Homo sapiens PDCD6IP, Programmed cell death 6-interacting protein (entries 1 to 280 of 1403)

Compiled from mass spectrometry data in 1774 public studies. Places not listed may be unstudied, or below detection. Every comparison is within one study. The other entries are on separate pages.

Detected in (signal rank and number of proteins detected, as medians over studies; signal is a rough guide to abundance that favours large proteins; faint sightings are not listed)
  cultured breast cell line — no. 38 of 6900 (1 study)
  1321N1 cells — no. 72 of 11000 (1 study)
  SNU-C5 cells (Homo sapiens with Escherichia coli) — no. 77 of 9100 (1 study)
  SNU-C5 cells — no. 73 of 8000 (1 study)
  U1 cells (Homo sapiens with Human immunodeficiency virus 1) — no. 66 of 6400 (1 study)
  SNU-423 cells — no. 77 of 6600 (1 study)
  RC-K8 cells — no. 85 of 7800 (1 study)
  osteoblasts — no. 82 of 7100 (1 study)
  MDA-MB-231-LM2 cells — no. 76 of 5600 (1 study)
  OCI-Ly1 cells — no. 94 of 7900 (1 study)
  A549-hACE2 cells (Homo sapiens with Severe acute respiratory syndrome coronavirus 2) — no. 92 of 6700 (1 study)
  A549-hACE2 cells — no. 92 of 6700 (1 study)
  mesangial cells — no. 100 of 6800 (1 study)
  MCF7 and T47D cells — no. 110 of 7400 (1 study)
  synovial membrane — no. 100 of 7000 (1 study)
  breast milk — no. 30 of 460 (1 study)
  placenta barrier model — no. 120 of 7000 (1 study)
  urothelial tumor cells — no. 87 of 3700 (1 study)
  cancer cell lines — no. 120 of 6900 (2 studies, 88 to 150)
  ovarian clear cell carcinoma cells — no. 120 of 6100 (1 study)
  kidney tubular epithelial cells — no. 150 of 9200 (1 study)
  nasal epithelium ALI culture — no. 100 of 4300 (1 study)
  Huh7 cells (Homo sapiens with SARS coronavirus) — no. 130 of 6500 (1 study)
  exocrine pancreas parenchyma — no. 83 of 2500 (1 study)
  nasal epithelium ALI culture (Homo sapiens with Severe acute respiratory syndrome coronavirus 2) — no. 110 of 4300 (1 study)
  intestinal epithelial cell monolayers — no. 130 of 5500 (1 study)
  JJN-3 cells — no. 160 of 8400 (1 study)
  urothelial tumoroids — no. 110 of 3800 (1 study)
  giant cell tumor of bone cells — no. 150 of 7000 (1 study)
  iPSC-derived cardioids — no. 120 of 4600 (1 study)
  luminal progenitor cells — no. 140 of 5800 (1 study)
  colon goblet cells — no. 150 of 6800 (1 study)
  LS1034 cells — no. 160 of 7900 (1 study)
  tumor — no. 150 of 6200 (1 study)
  SW480 and SW620 cells — no. 120 of 3700 (1 study)
  HLE-B3 cells — no. 130 of 4600 (1 study)
  CD4+CCR6+ T cells — no. 140 of 5000 (1 study)
  LS180 cells — no. 200 of 11000 (1 study)
  urothelial cells — no. 170 of 7500 (1 study)
  GP2d cells — no. 160 of 6200 (1 study)
  pancreatic neuroendocrine neoplasm — no. 170 of 7000 (1 study)
  BT-549 cells — no. 150 of 5900 (4 studies, 84 to 390)
  cervical squamous cell carcinoma cells — no. 160 of 6300 (1 study)
  embryoid bodies — no. 170 of 7200 (1 study)
  Tig120 fibroblasts — no. 120 of 3500 (1 study)
  OKF6/TERT1 cells — no. 130 of 4100 (1 study)
  urothelial cells (Homo sapiens with BK polyomavirus) — no. 180 of 7500 (1 study)
  SCC13 cells — no. 140 of 4400 (1 study)
  HFFF2 cells — no. 170 of 6700 (1 study)
  cartilage chondrocytes — no. 120 of 3100 (1 study)
  NALM-6 cells — no. 190 of 8100 (1 study)
  HFFF2 cells (Homo sapiens with Human betaherpesvirus 5) — no. 170 of 6800 (1 study)
  fibroblasts (Homo sapiens with human cytomegalovirus) — no. 170 of 6600 (1 study)
  pancreatic duct-like organoids — no. 150 of 5200 (2 studies, 140 to 170)
  HFFF-TERT fibroblasts (Homo sapiens with Human betaherpesvirus 5) — no. 180 of 7000 (2 studies, 170 to 190)
  Hs 578T cells — no. 160 of 5600 (2 studies, 110 to 220)
  bronchial epithelial cells (Homo sapiens with Severe acute respiratory syndrome-related coronavirus) — no. 160 of 5400 (1 study)
  MRC-5 cells (Homo sapiens with Simian adenovirus Y25 with Severe acute respiratory syndrome coronavirus 2) — no. 170 of 5900 (1 study)
  valve interstitial cells — no. 200 of 7600 (1 study)
  Huh7 cells (Homo sapiens with MERS coronavirus) — no. 190 of 6900 (1 study)
  A549 cells (Homo sapiens with Simian adenovirus Y25 with Severe acute respiratory syndrome coronavirus 2) — no. 180 of 6400 (1 study)
  1BR3-hTERT cells — no. 200 of 7400 (1 study)
  bronchial epithelial cells (Homo sapiens with Severe acute respiratory syndrome coronavirus 2) — no. 170 of 5400 (1 study)
  ME-1 cells — no. 180 of 5800 (1 study)
  KMS-34 cells — no. 160 of 4700 (1 study)
  PL-21 cells — no. 180 of 5700 (1 study)
  dermal lymphatic endothelial cells — no. 160 of 4600 (1 study)
  osteosarcoma cells — no. 200 of 7100 (1 study)
  sweat — no. 74 of 920 (2 studies, 70 to 77)
  NCM460 cells — no. 89 of 1300 (1 study)
  oocytes — no. 110 of 1900 (1 study)
  SGBS preadipocytes — no. 120 of 2600 (1 study)
  HFFF-TERT fibroblasts (Homo sapiens with Vaccinia virus) — no. 200 of 6900 (2 studies, 150 to 260)
  MEL202 R625G-DEG cells — no. 220 of 7900 (1 study)
  MM6 cells — no. 190 of 5900 (1 study)
  TEX cells — no. 200 of 6800 (1 study)
  iPSC-derived retinal pigment epithelium — no. 220 of 7600 (1 study)
  iPSC-derived neuronal cells — no. 220 of 7600 (1 study)
  HFFF-TERT fibroblasts — no. 210 of 6900 (2 studies, 150 to 260)
  SKM-1 cells — no. 190 of 6000 (1 study)
  GSC456 glioblastoma stem cells — no. 210 of 7000 (1 study)
  fibroblasts (Homo sapiens with Murine respirovirus) — no. 220 of 7300 (1 study)
  DKFZ-BT40 cells — no. 190 of 5600 (1 study)
  renal proximal tubular epithelial cells (Homo sapiens with BK polyomavirus) — no. 220 of 7500 (1 study)
  Mono-Mac-6 cells — no. 200 of 6000 (1 study)
  renal proximal tubular epithelial cells — no. 220 of 7500 (1 study)
  CD34+ hematopoietic stem/progenitor cells — no. 220 of 7000 (1 study)
  NUGC cells — no. 120 of 2200 (1 study)
  uterine fluid — no. 130 of 2400 (1 study)
  peripheral blood mononuclear cells — no. 200 of 5900 (5 studies, 71 to 610)
  U937 cells — no. 200 of 5400 (6 studies, 83 to 360)
  293T cells (Homo sapiens with Severe acute respiratory syndrome coronavirus 2) — no. 230 of 7600 (1 study)
  hTERT RPE-1 cells — no. 230 of 7100 (3 studies, 130 to 480)
  LNCaP AI cells — no. 220 of 6700 (1 study)
  iris — no. 140 of 2800 (1 study)
  BJ-5ta cells — no. 220 of 6400 (1 study)
  dental pulp stem cells — no. 180 of 4400 (1 study)
  pericytes — no. 230 of 6500 (1 study)
  Hep3B2.1-7 cells — no. 230 of 6600 (1 study)
  NUGC-4 cells — no. 140 of 2300 (1 study)
  KBM-7 cells — no. 250 of 7500 (1 study)
  bone marrow mesenchymal stem cells — no. 180 of 4000 (3 studies, 100 to 1000)
  KM12L4a cells — no. 210 of 5600 (1 study)
  kidney tubulointerstitium — no. 240 of 6800 (1 study)
  WI-38 cells — no. 140 of 2500 (1 study)
  BT40 cells — no. 200 of 4600 (1 study)
  pleura — no. 220 of 5500 (1 study)
  MFM223 and MDA-MB-231 cells — no. 240 of 6900 (1 study)
  A549 cells (Homo sapiens with Influenza B virus) — no. 210 of 5300 (1 study)
  ovarian carcinoma — no. 190 of 4400 (1 study)
  K029A cells — no. 240 of 6600 (1 study)
  NCI-H1568 cells — no. 250 of 7200 (1 study)
  bladder cancer cell lines — no. 210 of 4900 (1 study)
  Ewing sarcoma xenograft tumors (Homo sapiens with Mus musculus) — no. 220 of 5600 (1 study)
  RERF-LC-KJ cells — no. 170 of 3300 (1 study)
  Caco-2 cells (Homo sapiens with Severe acute respiratory syndrome coronavirus 2) — no. 210 of 5100 (4 studies, 140 to 500)
  MOLT-4 cells — no. 220 of 5600 (2 studies, 180 to 260)
  iPSC-derived neural cells — no. 270 of 8300 (1 study)
  HEK293 Flp-In cells — no. 280 of 8400 (1 study)
  HCA2 fibroblasts — no. 130 of 2000 (1 study)
  NCI-H838 cells — no. 170 of 3100 (1 study)
  HFE145 cells — no. 150 of 2400 (1 study)
  A549 cells (Homo sapiens with Human adenovirus C serotype 5) — no. 230 of 5600 (1 study)
  pericytes (Homo sapiens with Human immunodeficiency virus 1 with Severe acute respiratory syndrome coronavirus 2) — no. 250 of 6500 (1 study)
  naive T cells — no. 230 of 5400 (1 study)
  SIG-M5 cells — no. 240 of 5800 (1 study)
  cancer-associated fibroblasts — no. 260 of 6700 (2 studies, 64 to 450)
  HCCLM3 cells — no. 240 of 5800 (1 study)
  intestinal organoids — no. 110 of 1200 (2 studies, 68 to 150)
  monocytes (Homo sapiens with Zika virus) — no. 170 of 2800 (1 study)
  myoblasts (Homo sapiens with Zika virus) — no. 180 of 3300 (1 study)
  low-grade serous ovarian carcinoma cell lines — no. 230 of 5500 (1 study)
  memory T cells — no. 240 of 5500 (1 study)
  premotor cortex — no. 190 of 3700 (1 study)
  A549 cells — no. 250 of 6200 (33 studies, middle half 180 to 490)
  EOL-1 cells — no. 240 of 5900 (1 study)
  iPSC-derived astrocytes (Homo sapiens with JC polyomavirus) — no. 280 of 7600 (1 study)
  OECM-1 cells — no. 260 of 6700 (1 study)
  lung microvascular endothelial cells — no. 220 of 4600 (1 study)
  transplanted colon organoids — no. 220 of 4700 (1 study)
  EA.hy926 cells — no. 290 of 7900 (2 studies, 130 to 440)
  stem cell-derived cerebral organoids — no. 240 of 5600 (1 study)
  brain microvascular endothelial cells — no. 230 of 4900 (5 studies, 170 to 430)
  liver sinusoidal endothelial cells — no. 270 of 6800 (1 study)
  honeycomb cyst airway — no. 190 of 3500 (1 study)
  myospheres — no. 160 of 2500 (1 study)
  SiHa cells (Homo sapiens with Human papillomavirus type 16) — no. 200 of 3900 (1 study)
  RPTEC/TERT1 cells — no. 190 of 3300 (2 studies, 150 to 230)
  pericytes (Homo sapiens with Severe acute respiratory syndrome coronavirus 2) — no. 270 of 6500 (1 study)
  retinal pigment epithelium — no. 280 of 7100 (1 study)
  A673 cells — no. 260 of 5900 (2 studies, 250 to 270)
  U-87 MG cells — no. 240 of 5200 (4 studies, 220 to 870)
  skin-derived mast cells — no. 220 of 4100 (1 study)
  ML-2 cells — no. 260 of 5800 (1 study)
  SET-2 cells — no. 270 of 5900 (1 study)
  cerebral thrombus — no. 80 of 530 (1 study)
  AsPC-1 cells — no. 220 of 4000 (3 studies, 140 to 230)
  HBEC3-KT cells — no. 240 of 4600 (1 study)
  HUVEC-CS cells — no. 270 of 5900 (1 study)
  SW1463 cells — no. 330 of 8600 (1 study)
  SK-N-SH cells (Homo sapiens with Severe acute respiratory syndrome coronavirus 2) — no. 240 of 4600 (1 study)
  skin fibroblasts — no. 220 of 3900 (10 studies, middle half 180 to 310)
  A549 cells (Homo sapiens with Severe acute respiratory syndrome coronavirus 2) — no. 230 of 4100 (4 studies, 100 to 410)
  mammary epithelial and breast cancer cell lines — no. 230 of 4300 (1 study)
  NB4 cells — no. 250 of 4900 (2 studies, 170 to 330)
  N/TERT keratinocytes — no. 250 of 4700 (1 study)
  intervertebral disc — no. 130 of 1400 (1 study)
  enteroids — no. 290 of 6300 (1 study)
  chorionic villi — no. 140 of 1500 (1 study)
  meningioma — no. 120 of 1100 (1 study)
  AC16 cells (Homo sapiens with Severe acute respiratory syndrome coronavirus 2) — no. 240 of 4400 (1 study)
  PLB-985 cells — no. 280 of 5900 (1 study)
  colon mucosa — no. 220 of 3700 (4 studies, 170 to 310)
  Huh7 cells (Homo sapiens with Severe acute respiratory syndrome coronavirus 2) — no. 280 of 5900 (2 studies, 260 to 300)
  acute myeloid leukemia cells — no. 240 of 4300 (1 study)
  RS4;11 cells — no. 280 of 5800 (1 study)
  HEL92.1.7 cells — no. 280 of 5800 (1 study)
  patient-derived tumoroids — no. 300 of 6600 (1 study)
  T47D cells — no. 240 of 4300 (8 studies, middle half 71 to 290)
  NCH82 cells — no. 190 of 2600 (1 study)
  Kasumi-1 cells — no. 250 of 4500 (3 studies, 170 to 300)
  MKN45 cells — no. 180 of 2400 (1 study)
  internal thoracic artery endothelial cells — no. 200 of 3000 (1 study)
  PC-3 cells — no. 300 of 6400 (9 studies, middle half 240 to 370)
  ovarian tumor — no. 330 of 7300 (3 studies, 310 to 600)
  hepatic stellate cells — no. 310 of 6400 (1 study)
  Hs68 cells — no. 130 of 1200 (1 study)
  THP-1 macrophages (Homo sapiens with Vaccinia virus) — no. 330 of 7200 (1 study)
  A549-ACE2 cells (Homo sapiens with Severe acute respiratory syndrome coronavirus 2) — no. 290 of 5700 (3 studies, 120 to 520)
  mesenchymal stem cells — no. 270 of 4800 (4 studies, 93 to 970)
  lymphoma cell lines — no. 370 of 9100 (1 study)
  OCI cells — no. 210 of 2900 (1 study)
  293T cells — no. 280 of 5400 (2 studies, 240 to 330)
  HaCaT cells (Homo sapiens with Human alphaherpesvirus 1) — no. 300 of 5800 (1 study)
  SW620 cells — no. 280 of 5000 (6 studies, 180 to 460)
  MDA-MB-468 cells — no. 290 of 5600 (5 studies, 140 to 610)
  meibomian gland carcinoma cells — no. 240 of 3800 (1 study)
  Expi293F cells — no. 230 of 3400 (1 study)
  CHME3 cells — no. 240 of 3800 (1 study)
  H4 neuroglioma cells — no. 230 of 3500 (1 study)
  MDA-MB-231 cells — no. 260 of 4100 (40 studies, middle half 170 to 470)
  A549-ACE2 cells — no. 300 of 5700 (3 studies, 130 to 480)
  UM-UC-3 cells — no. 260 of 4100 (2 studies, 120 to 400)
  aortic endothelial cells — no. 320 of 6100 (2 studies, 160 to 460)
  bone marrow leukemic blasts — no. 190 of 2200 (1 study)
  KG-1a cells — no. 320 of 6000 (1 study)
  pancreatic tumor epithelium — no. 230 of 3200 (1 study)
  A1847 cells — no. 270 of 4400 (1 study)
  Panc 10.05 cells — no. 300 of 5500 (1 study)
  trophectoderm stem cells — no. 230 of 3000 (1 study)
  pancreatic tumor — no. 300 of 5100 (4 studies, 270 to 330)
  bronchial epithelial cells — no. 250 of 3700 (3 studies, 160 to 320)
  lentoid bodies — no. 390 of 8700 (1 study)
  bone marrow stromal cells — no. 220 of 2800 (2 studies, 200 to 240)
  fibroblasts — no. 320 of 5700 (6 studies, 200 to 1000)
  glomeruli — no. 260 of 3800 (2 studies, 160 to 360)
  monocytes — no. 230 of 2900 (4 studies, 200 to 390)
  foreskin fibroblasts — no. 230 of 3000 (3 studies, 96 to 760)
  bone marrow stromal stem cells — no. 260 of 3700 (1 study)
  HK-2 cells (Homo sapiens with Severe acute respiratory syndrome coronavirus 2) — no. 280 of 4300 (1 study)
  KG-1 cells — no. 330 of 6000 (1 study)
  right atrium — no. 310 of 5200 (2 studies, 200 to 420)
  A549 cells (Homo sapiens with Influenza A virus) — no. 360 of 7100 (4 studies, 190 to 470)
  Patu-T cells — no. 220 of 2800 (1 study)
  K562 cells — no. 330 of 5900 (24 studies, middle half 210 to 420)
  KM12C cells — no. 350 of 6800 (1 study)
  HCT116 cells — no. 310 of 5100 (34 studies, middle half 230 to 420)
  intestinal organoid monolayers (Homo sapiens with microbial community) — no. 340 of 6300 (1 study)
  endometrial organoids — no. 140 of 1100 (1 study)
  HPAF-II cells — no. 230 of 2700 (3 studies, 200 to 350)
  NCI-H929 cells — no. 400 of 8500 (1 study)
  OCI-AML3 cells — no. 290 of 4300 (3 studies, 220 to 840)
  ARPE-19 cells — no. 360 of 6600 (2 studies, 270 to 440)
  OCI-AML5 cells — no. 340 of 5900 (1 study)
  JeKo-1 cells — no. 330 of 5500 (1 study)
  naive pluripotent stem cells — no. 290 of 4300 (1 study)
  HFF-1 cells (Homo sapiens with Human betaherpesvirus 5) — no. 310 of 5100 (1 study)
  SW1990 cells — no. 370 of 7000 (1 study)
  neutrophils — no. 240 of 3100 (4 studies, 200 to 280)
  SW480 cells — no. 360 of 6500 (9 studies, middle half 280 to 420)
  KM12SM cells — no. 360 of 6700 (1 study)
  SW48 cells — no. 260 of 3400 (1 study)
  3D bone model — no. 260 of 3300 (1 study)
  MRC-5 cells — no. 260 of 3500 (3 studies, 170 to 710)
  A-498 cells — no. 330 of 5300 (2 studies, 230 to 420)
  MM.1S cells — no. 340 of 5600 (8 studies, middle half 230 to 650)
  macrophages — no. 270 of 3600 (2 studies, 240 to 310)
  low-grade serous ovarian cancer cells — no. 260 of 3400 (1 study)
  ileum — no. 270 of 3500 (1 study)
  induced regulatory T cells — no. 270 of 3500 (1 study)
  gingival fibroblasts (Homo sapiens with Human alphaherpesvirus 1) — no. 330 of 5200 (1 study)
  reticulocytes — no. 160 of 1200 (1 study)
  intervertebral disc (Homo sapiens with Mycobacterium tuberculosis) — no. 170 of 1400 (1 study)
  HFE cells — no. 190 of 1700 (1 study)
  endothelial cells — no. 240 of 2700 (2 studies, 120 to 350)
  imBMEP-A cells — no. 270 of 3500 (1 study)
  breast tumor — no. 280 of 3700 (8 studies, middle half 260 to 380)
  BLM cells — no. 410 of 7700 (1 study)
  peripheral blood leukocytes — no. 300 of 4100 (1 study)
  THP-1 cells (Homo sapiens with Semliki Forest virus) — no. 330 of 4900 (1 study)
  ocular surface — no. 190 of 1600 (1 study)
  GAMG cells — no. 400 of 7000 (2 studies, 240 to 550)
  OCI-AML2 cells — no. 340 of 5200 (2 studies, 270 to 420)
  SCC61 cells — no. 280 of 3300 (1 study)
  lymphoblastoid cells — no. 290 of 3600 (2 studies, 230 to 350)
  stem cell-derived cardiomyocyte aggregates — no. 300 of 4000 (1 study)
  breast cell lines — no. 230 of 2300 (1 study)
  skin organoid epidermis — no. 400 of 7100 (1 study)
  epidermis of skin equivalent — no. 290 of 3700 (1 study)
  maternal-fetal contact region — no. 170 of 1200 (1 study)
  gastric cancer cell lines — no. 420 of 7500 (1 study)
  RPE1 cells — no. 260 of 3000 (6 studies, 190 to 480)
  blood outgrowth endothelial cells — no. 440 of 8300 (1 study)
  liver endothelial cells — no. 450 of 8400 (1 study)
  proximal tubular epithelial cells — no. 390 of 6400 (1 study)
  HEK293T cells (Homo sapiens with Human immunodeficiency virus 1) — no. 140 of 800 (1 study)
  U2OS cells — no. 340 of 4800 (20 studies, middle half 230 to 580)
  blood neutrophils — no. 290 of 3500 (10 studies, middle half 250 to 600)
  LM3 cells — no. 360 of 5300 (1 study)
  cultured cancer cells — no. 450 of 8300 (1 study)